## Sus scrofa HAL, Histidine ammonia-lyase

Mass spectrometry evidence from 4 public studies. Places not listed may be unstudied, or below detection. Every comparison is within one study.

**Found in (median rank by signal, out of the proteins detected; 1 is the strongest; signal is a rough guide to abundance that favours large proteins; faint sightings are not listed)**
• liver [rank 1000 of 3700 (2 studies, 930 to 1100)]
• granulosa cells [rank 2000 of 3100 (1 study)]
• anterior pituitary cells [rank 2900 of 6400 (1 study)]